Very long-chain specific acyl-CoA dehydrogenase, mitochondrial (ACADVL), Sus scrofa

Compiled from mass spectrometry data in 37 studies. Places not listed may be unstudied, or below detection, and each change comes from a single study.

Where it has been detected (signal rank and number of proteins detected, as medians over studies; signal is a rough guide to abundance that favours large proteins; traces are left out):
* left ventricle | rank 58 of 5000 (1 study)
* right ventricle | rank 63 of 5000 (1 study)
* left atrium | rank 74 of 5200 (1 study)
* right atrium | rank 78 of 5200 (1 study)
* anterior pituitary cells | rank 120 of 6400 (1 study)
* heart | rank 58 of 1400 (1 study)
* heart left ventricle | rank 100 of 2400 (2 studies)
* vocal fold | rank 120 of 1600 (1 study)
* heart | rank 180 of 2400 (1 study)
* skeletal muscle | rank 200 of 1900 (2 studies, 160 to 240)
* longissimus dorsi muscle | rank 340 of 5100 (1 study)
* granulosa cells | rank 300 of 3700 (2 studies, 160 to 450)
* pituitary gland | rank 490 of 6400 (1 study)
* kidney | rank 360 of 3300 (1 study)
* proximal colon | rank 430 of 3500 (1 study)
* duodenum | rank 450 of 3500 (1 study)
* stomach pylorus | rank 470 of 3000 (1 study)
* distal colon | rank 520 of 3200 (1 study)
* sperm | rank 380 of 1500 (2 studies, 250 to 510)
* cecum | rank 640 of 3500 (1 study)
* IPEC-J2 cells (Sus scrofa with Salmonella enterica) | rank 510 of 2100 (1 study)
* IPEC-J2 cells | rank 510 of 2000 (1 study)
* sperm | rank 470 of 1700 (1 study)
* oocytes | rank 490 of 1700 (1 study)
* peripheral blood mononuclear cells | rank 630 of 2800 (1 study)
* liver | rank 850 of 3700 (2 studies, 650 to 1000)
* airway leukocytes | rank 710 of 2400 (1 study)
* fermented sausage (Sus scrofa with Lactococcus lactis) | rank 640 of 1900 (1 study)
* caudate nucleus | rank 1100 of 5100 (1 study)
* ileum | rank 960 of 3300 (1 study)
* glomerulus | rank 650 of 1400 (1 study)
* jejunum | rank 640 of 1300 (1 study)
* lung | rank 1200 of 4200 (2 studies, 1000 to 1300)
* endometrium | rank 1300 of 5100 (1 study)
* jejunum | rank 1100 of 3500 (1 study)
* cerebral cortex | rank 1300 of 4600 (1 study)
* lung upper lobe | rank 1100 of 2900 (1 study)
* pancreas | rank 1600 of 6500 (2 studies, 830 to 2400)
* lung lower lobe | rank 1200 of 3200 (1 study)
* artery | rank 950 of 2100 (1 study)
* stomach fundus | rank 1000 of 2400 (1 study)
* pancreatic ductal organoids | rank 2000 of 8300 (1 study)
* small intestine submucosa | rank 830 of 1300 (1 study)
* jejunum (Sus scrofa domesticus with Porcine epidemic diarrhea virus) | rank 860 of 1300 (1 study)
* lung | rank 1900 of 4600 (1 study)
* breast | rank 1500 of 2200 (1 study)

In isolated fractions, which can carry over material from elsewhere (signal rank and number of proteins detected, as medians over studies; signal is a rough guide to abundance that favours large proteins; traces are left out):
* liver, microsomes | rank 460 of 1600 (1 study)

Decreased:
* 240 days vs 60 days of age, in backfat of Ningxiang barrow pigs: 1.6-fold (n=3)
* PEDV infection vs uninfected control, in jejunum of 7-day-old piglets: 1.9-fold (n=7)
* Duchenne muscular dystrophy model (DMD exon 52 deletion) vs wild type, in skeletal muscle (tibialis cranialis) of 3.5-month-old pigs: 3.1-fold (n=3)